**COG7 – Conserved oligomeric Golgi complex subunit 7, Bos taurus**

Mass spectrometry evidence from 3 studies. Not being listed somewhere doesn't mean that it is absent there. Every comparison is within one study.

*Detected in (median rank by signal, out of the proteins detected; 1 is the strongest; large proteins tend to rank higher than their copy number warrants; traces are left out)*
• submandibular gland | rank 1400 of 3100 (1 study)
• anterior pituitary | rank 1900 of 3800 (1 study)
• granulosa cells | rank 2800 of 4100 (1 study)